== Homo sapiens BLTP2 Bridge-like lipid transfer protein family member 2 ==

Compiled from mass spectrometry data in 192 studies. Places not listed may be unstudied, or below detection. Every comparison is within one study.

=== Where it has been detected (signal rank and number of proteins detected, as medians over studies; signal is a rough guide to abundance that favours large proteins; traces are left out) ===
skin tumor — #400 of 6500 (1 study)
pelvis bone marrow — #620 of 5500 (1 study)
PEO1 cells — #760 of 6300 (1 study)
D283 Med cells — #970 of 9600 (1 study)
vertebra bone marrow — #840 of 5400 (1 study)
skull — #910 of 5100 (1 study)
1321N1 cells — #1300 of 11000 (1 study)
PC-3 cells — #1100 of 6900 (3 studies, 450 to 6000)
RH36 cells — #870 of 4300 (1 study)
OV231 cells — #1100 of 7200 (1 study)
trophectoderm-like cells — #1300 of 8600 (1 study)
blood plasma — #350 of 540 (2 studies, 330 to 370)
MDA-MB-231-LM2 cells — #1200 of 5600 (1 study)
HSMM-C3 cells — #1100 of 4100 (1 study)
22Rv1 cells — #1300 of 5100 (3 studies, 1000 to 2800)
sonicate fluid — #990 of 2700 (1 study)
vertebra — #1500 of 5700 (1 study)
SK-BR-3 cells — #1300 of 4400 (2 studies, 850 to 1700)
colon goblet cells — #1600 of 6800 (1 study)
prostate cancer cells — #1900 of 9600 (1 study)
colon organoids — #1800 of 7500 (1 study)
OV81.2 cells — #1800 of 7200 (1 study)
skull bone marrow — #1500 of 4300 (1 study)
head and neck squamous cell carcinoma tumor — #2100 of 9200 (1 study)
T47D cells — #1900 of 6200 (2 studies, 810 to 3000)
skeletal muscle — #1900 of 5100 (1 study)
pelvis — #2100 of 5400 (1 study)
A549 cells (Homo sapiens with Influenza A virus) — #2500 of 7100 (2 studies, 1700 to 3200)
OVCAR-3 cells — #2800 of 8700 (2 studies, 760 to 4900)
synovial membrane — #2500 of 7000 (1 study)
placenta barrier model — #2600 of 7000 (1 study)
transplanted colon organoids — #2600 of 6700 (1 study)
kidney tubular epithelial cells — #3100 of 9200 (1 study)
CD8+ CAR-T cells — #2600 of 6400 (1 study)
proximal tubular epithelial cells — #2600 of 6400 (1 study)
MD55A3 cells — #2900 of 7700 (1 study)
VCaP cells — #2600 of 6300 (2 studies, 1200 to 4100)
high-grade glioma — #2300 of 4600 (1 study)
RCC4 cells — #2700 of 6300 (1 study)
MIA PaCa-2 cells — #3000 of 7700 (2 studies, 880 to 5200)
SUM159PT cells — #2600 of 5600 (2 studies, 1300 to 3800)
Merkel cell carcinoma xenograft tumor (Homo sapiens with Mus musculus) — #3600 of 11000 (1 study)
cultured breast cell line — #2900 of 6900 (1 study)
left ventricle — #2200 of 3800 (1 study)
BT-474 cells — #3200 of 7700 (2 studies, 1200 to 5200)
MCF10A cells — #3200 of 7500 (2 studies, 1200 to 5200)
interventricular septum — #2800 of 5400 (1 study)
prefrontal cortex — #3500 of 8500 (1 study)
brain — #2400 of 3800 (1 study)
exocrine pancreas — #3200 of 6700 (1 study)
MRC-5 cells — #2300 of 3500 (1 study)
valve interstitial cells — #3400 of 7600 (1 study)
JJN-3 cells — #3600 of 8400 (1 study)
breast — #3400 of 7300 (1 study)
MDA-MB-468 cells — #3600 of 8200 (2 studies, 1100 to 6000)
pancreatic islets — #3300 of 6900 (1 study)
iPSC-derived neural cells — #3700 of 8300 (1 study)
hESC-derived organoids — #3400 of 7200 (1 study)
THP-1 macrophages (Homo sapiens with Vaccinia virus) — #3400 of 7200 (1 study)
colorectal tumor — #4100 of 10000 (1 study)
A375 cells — #3800 of 8600 (2 studies, 2100 to 5600)
kidney — #3300 of 6400 (1 study)
MDA-MB-231 cells — #3500 of 6800 (10 studies, middle half 2700 to 4000)
LNCaP cells — #3500 of 6600 (3 studies, 1900 to 5300)
LS180 cells — #4600 of 11000 (1 study)
HEK293T cells — #3900 of 7800 (6 studies, 1700 to 6600)
NCI-H929 cells — #4100 of 8500 (1 study)
SK-MEL-28 cells — #3800 of 7000 (2 studies, 630 to 6900)
RD cells — #4000 of 7700 (2 studies, 1500 to 6600)
CD4+ T cells — #4000 of 7700 (1 study)
THP-1 macrophages — #3500 of 5500 (3 studies, 270 to 3500)
A673 cells — #3700 of 6300 (1 study)
N/TERT-1 keratinocytes — #3900 of 6900 (1 study)
T-REx-293 cells — #4400 of 8900 (1 study)
induced neurons — #3900 of 6700 (2 studies, 3600 to 4200)
renal proximal tubular epithelial cells — #4200 of 7500 (1 study)
renal proximal tubular epithelial cells (Homo sapiens with BK polyomavirus) — #4200 of 7500 (1 study)
Huh7 cells — #4500 of 8700 (4 studies, 1600 to 6200)
RC-K8 cells — #4400 of 7800 (1 study)
U2OS cells — #4300 of 7400 (5 studies, 2900 to 5300)
breast tumor — #4100 of 6700 (1 study)
HMC3 cells — #4500 of 8100 (2 studies, 3800 to 5100)
BT-549 cells — #4300 of 7200 (2 studies, 3600 to 4900)
mesenchymal stem cells — #4000 of 6300 (1 study)
MCF7 cells — #4400 of 7500 (8 studies, middle half 3800 to 5200)
ARPE-19 cells — #4600 of 8300 (1 study)
KBM-7 cells — #4400 of 7500 (1 study)
cultured cancer cells — #4600 of 8300 (1 study)
Flp-In T-REx 293 cells — #4600 of 8300 (1 study)
white matter — #4200 of 6900 (1 study)
SH-SY5Y cells — #5000 of 9400 (4 studies, 4700 to 6200)
urothelial cells — #4500 of 7500 (1 study)
urothelial cells (Homo sapiens with BK polyomavirus) — #4500 of 7500 (1 study)
retinal pigment epithelium — #4400 of 7100 (1 study)
Huh7 cells (Homo sapiens with MERS coronavirus) — #4300 of 6900 (1 study)
OCI-Ly1 cells — #4600 of 7900 (1 study)
A549 cells — #4200 of 6500 (5 studies, 1100 to 5700)
liver spheroids — #4000 of 5900 (1 study)
NB1 cells — #4800 of 8300 (2 studies, 4200 to 5400)
PANC-1 cells — #4600 of 7500 (2 studies, 4100 to 5000)
LS1034 cells — #4700 of 7900 (1 study)
TT cells — #4800 of 8100 (1 study)
HEK293 cells — #4700 of 7600 (10 studies, middle half 3400 to 5200)
BT-20 cells — #4800 of 8100 (1 study)
HT-1080 cells — #5000 of 8500 (2 studies, 4300 to 5600)
SU.86.86 cells — #4800 of 7900 (1 study)
KCNR cells — #5000 of 8700 (1 study)
HCT116 cells — #5100 of 9000 (3 studies, 3300 to 5700)
MCF7 and T47D cells — #4700 of 7400 (1 study)
Huh7 cells (Homo sapiens with Severe acute respiratory syndrome coronavirus 2) — #4800 of 7600 (1 study)
adrenal gland — #4400 of 6300 (1 study)
MAST109 cells — #5100 of 8700 (1 study)
induced pluripotent stem cells — #4900 of 7900 (4 studies, 3400 to 6400)
RKO cells — #4600 of 7000 (1 study)
K562 cells — #5000 of 8200 (3 studies, 3500 to 5300)
Mast97 cells — #5200 of 8700 (1 study)
endothelial colony forming cells — #5100 of 8300 (1 study)
293T cells — #4900 of 7600 (1 study)
293T cells (Homo sapiens with Severe acute respiratory syndrome coronavirus 2) — #4900 of 7600 (1 study)
HepG2 cells — #5200 of 8300 (4 studies, 3200 to 5800)
kidney tubulointerstitium — #4700 of 6800 (1 study)
HT-29 cells — #5200 of 8300 (2 studies, 4300 to 6200)
NCI-H2030 cells — #5100 of 7900 (1 study)
cardiac endothelial cells — #5300 of 8400 (1 study)
H441 cells — #5100 of 7700 (2 studies)
iPSC-derived macrophages — #5500 of 9100 (1 study)
KYSE-270 cells — #5300 of 8300 (1 study)
MFM223 and MDA-MB-231 cells — #4800 of 6900 (1 study)
COR-L24 cells — #5400 of 8500 (1 study)
iPSC-derived retinal pigment epithelium — #5100 of 7600 (1 study)
Calu-3 cells (Homo sapiens with Severe acute respiratory syndrome coronavirus 2) — #5100 of 7400 (1 study)
HaCaT cells — #5600 of 9000 (2 studies, 5000 to 6100)
SEM cells — #5300 of 8100 (1 study)
ovarian tumor — #5600 of 8900 (1 study)
glioma stem cells — #5500 of 8500 (2 studies, 4700 to 6300)
HEK293 Flp-In cells — #5500 of 8400 (1 study)
NCI-H660 cells — #5900 of 9500 (1 study)
SW1463 cells — #5700 of 8600 (1 study)
blood outgrowth endothelial cells — #5600 of 8300 (1 study)
lung endothelial cells — #5800 of 8500 (1 study)
medulloblastoma — #5700 of 8200 (1 study)
kidney endothelial cells — #5800 of 8500 (1 study)
medulloblastoma tumor — #5800 of 8300 (1 study)
lymphoma cell lines — #6100 of 9100 (1 study)
iPSC-derived dopaminergic neurons — #6000 of 8800 (1 study)
embryoid bodies — #6600 of 9500 (1 study)
iPSC-derived cardiomyocytes — #7600 of 11000 (1 study)

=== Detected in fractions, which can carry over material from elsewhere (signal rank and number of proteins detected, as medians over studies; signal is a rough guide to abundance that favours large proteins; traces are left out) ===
hTERT-RPE1 cells, culture medium — #130 of 540 (1 study)
MCF-12F cells, mitochondria — #480 of 2100 (1 study)
glioblastoma cells, mitochondria-associated membranes — #1200 of 7500 (1 study)
PC-3 cells, membranes — #960 of 4600 (1 study)
HEK293T cells, REEP5-positive ER membrane vesicles — #1000 of 3700 (1 study)
metastatic melanoma tissue, extracellular vesicles — #1800 of 6000 (1 study)
engineered vascular tissue, soluble extract — #2200 of 8100 (1 study)
engineered vascular tissue, ECM-enriched extract (guanidine) — #2300 of 7800 (1 study)

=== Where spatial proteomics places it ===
endoplasmic reticulum — liver, HEK293 cells, THP-1 cells
plasma membrane — A549 cells

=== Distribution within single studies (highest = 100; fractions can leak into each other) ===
SK-BR-3 cells 100, LCC2 cells 65, MCF7 cells 62, HCC1937 cells 60, down to HCC1187 cells 49
HCC1419 cells 100, T47D cells 72, MCF7 cells 58, HCC38 cells 55, down to MDA-MB-157 cells 45
Kupffer cells 100, hepatic stellate cells 26, liver sinusoidal endothelial cells 23, hepatocytes 13
Kasumi-10 cells 100, ALL-PO cells 84, SEM cells 68, COG-LL-402h cells 65, down to Jurkat cells 35
skull 100, vertebra 58, pelvis 36
MCF-12F cells mitochondria 100, MDA-MB-231 cells mitochondria 49, T47D cells mitochondria 11
fractions of HEK293T cells: REEP5-positive ER membrane vesicles 100, microsomes 15, whole 6
fractions of HEK293T cells: SEC61b-positive ER membrane vesicles 100, microsomes 22, whole 8

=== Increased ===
osteogenic induction for 14 days vs growth medium (day 0), mock control cells, in human ASC/TERT1 adipose-derived mesenchymal stem cells carrying an empty vector: 1.7-fold (n=3)
Torin plus ATR inhibitor vs Torin alone, in cultured human cells (FamB set): 1.3-fold (n=4)
STM METTL3 inhibitor vs DMSO, in cultured human cells: 1.4-fold (n=4)
chronic heat stress 39 °C for 4 days vs 37 °C, wild type, in human HEK293T cells: 1.9-fold (n=3)
apical-out suspension culture vs Matrigel culture, both in differentiation medium for 6 days, in human jejunal enteroids derived from adult stem cells: 3.9-fold (n=4)
CL1-5 cell line vs CL1-0 cell line, in membrane proteins from human lung adenocarcinoma cell lines: 3.1-fold (n=3)
500 nM brequinar (7 days) vs DMSO, in human PaTu-8902 pancreatic cancer cells: 1.6-fold (n=3)
5 uM brequinar (7 days) vs DMSO, in human PaTu-8902 pancreatic cancer cells: 1.5-fold (n=3)
5 uM brequinar (24 h) vs DMSO, in human PaTu-8988T pancreatic cancer cells: 1.6-fold (n=3)
day 18 vs day 0 of neuronal induction, 2D culture, in human ReNcell neural stem cells differentiated into neurons: 1.7-fold (n=2)
day 8 vs day 0 of neuronal induction, 3D culture, in human ReNcell neural stem cells differentiated into neurons: 2.2-fold (n=2)
day 18 vs day 0 of neuronal induction, 3D culture, in human ReNcell neural stem cells differentiated into neurons: 2.3-fold (n=2)
CDS2 knockout vs control sgRNA, in human SK-MEL-2 melanoma cells: 1.8-fold (n=4)
imidazo-pyrazole 3e (72 h) vs DMSO (72 h), in human SK-MEL-28 melanoma cells: 2.7-fold (n=2)
TBXT-inhibiting DARPin D4 vs control DARPin E3_5, both with non-targeting sgRNA, in human UM-Chor1 chordoma cells expressing Cas9: 1.6-fold (n=3)
TBXT-inhibiting DARPin D4 vs control DARPin E3_5, both with IGFBP3 knockout, in human UM-Chor1 chordoma cells expressing Cas9: 1.5-fold (n=3)

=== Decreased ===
triple-negative breast tumor vs matched adjacent non-tumor tissue, in surgically resected breast tissue from patients with triple-negative breast cancer: 2.6-fold (n=9)
doxycycline-induced EWSR1-ERG knockdown vs untreated, in human CHLA-25 Ewing sarcoma cells with doxycycline-inducible EWSR1-ERG shRNA: 2.8-fold (n=3)
CB039 (24 h) vs DMSO, in human HCT-116 colon cancer cells: 1.6-fold (n=4)
COX6B1 knockout vs wild type, in human HEK293 cells: 1.6-fold (n=3)
day 7 of neuronal induction vs undifferentiated iPSCs, in human iPSC-derived cells carrying doxycycline-inducible NGN2, cultured feeder-free: 1.6-fold (n=3)
pro-fibrotic conditions (no bFGF, higher seeding density) vs control (bFGF), in decellularized extracellular matrix deposited by iPSC-derived cardiac fibroblasts: quantified only in Control (n=3)
day 5 vs day 3 of doxycycline-induced NGN3 differentiation, in human NGN3-inducible iPSC-derived neurons (NGN3m line) differentiated in culture: 1.5-fold (n=3)
LNCaP prostate cancer cells vs benign RWPE-1 cells, both in MEM, in human LNCaP prostate cancer cells vs human RWPE-1 benign prostate epithelial cells: 1.5-fold (n=3)
long-term estrogen-deprived (LTED) vs parental, both serum-starved and unstimulated, in human MCF7 breast cancer cells: 2-fold (n=3)
long-term estrogen-deprived (LTED) cells in their own estrogen-free medium vs parental cells in normal medium, in human MCF7 breast cancer cells: 1.9-fold (n=3)
long-term estrogen deprivation vs parental regular medium, in human MCF7 breast cancer cells: 2-fold (n=3)
radioresistant vs parental (radiosensitive), in human MDA-MB-231 triple-negative breast cancer cells: 2-fold (n=3)
IGF1 supplementation vs none, day 5 of differentiation, in primary human myotubes differentiated in culture from skeletal muscle myoblasts in serum-free medium: 2.6-fold (n=4)

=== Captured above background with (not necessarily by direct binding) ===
FLAG-SPSB1 pull-down vs empty vector pull-down, in anti-FLAG pull-downs from human 293FT cells: quantified only in SPSB1 bait (n=4)
N-terminally tagged ATG13 pull-down vs HA-miniTURBO-GFP, in anti-HA affinity purifications from human cells stably expressing HA-tagged constructs: 2.9-fold (n=3)
PSMC2-BirA* pull-down vs BirA* alone, in streptavidin pull-downs from human HEK293T (Flp-In T-REx 293) cells with tetracycline-induced expression of the biotin ligase BirA*, grown with biotin: 3.7-fold (n=4)
PLD3-FLAG pull-down vs untagged PLD3 control, in anti-FLAG pull-downs from human HEK293T cells co-expressing PLD3 and FICD: 6-fold (n=3)
mEGFP-SEC22B pull-down vs mEGFP alone pull-down, in GFP-Trap pull-downs from lentivirally transduced human HUVECs: 12-fold (n=3)
GFP-FAM134B pull-down vs GFP alone, in anti-GFP pull-downs from human U2OS cells: quantified only in FAM134B DMSO (n=3)
TurboID-TAp53β pull-down vs TurboID alone, in streptavidin pull-downs from human U2OS Flp-In T-REx cells expressing TurboID fusions, induced with tetracycline for 24 h: quantified only in TAp53β (n=3)

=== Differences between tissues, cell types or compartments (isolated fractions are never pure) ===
membrane/organelle fraction vs cytosol, resting cells, in Homo sapiens CD4+ T cells: 3.1-fold higher (n=3)
microsomes vs cell lysate, in human HEK293T cells expressing cleavable epitope-tagged SEC61b: 2.6-fold higher (n=3)
skull vs pelvis, in Homo sapiens: 2.6-fold higher (n=15)
skull vs vertebra, in Homo sapiens: 1.6-fold higher (n=15)

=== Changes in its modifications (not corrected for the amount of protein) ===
S168 phosphorylation (Q14667): MRTX1257 (24 h) vs DMSO, in human SW837 colorectal cancer cells: 2-fold higher (n=4)
S2094 phosphorylation (Q14667): cisplatin for 24 h vs untreated, V5-CT45 cells, in human OVCAR5 ovarian cancer cells: 1.7-fold lower (n=4)
S401 phosphorylation (Q14667): 10% serum (10 min) vs untreated, in human HaCaT cells: 8.7-fold lower (n=4)
T1269 phosphorylation (Q14667): Prostetin (250 nM, 1 h) vs DMSO, both stimulated with bFGF, in human D425 medulloblastoma cells: 15-fold lower (n=3)
T1269 phosphorylation (Q14667): cisplatin for 24 h vs untreated, V5 control cells, in human OVCAR5 ovarian cancer cells: 2.5-fold lower (n=4)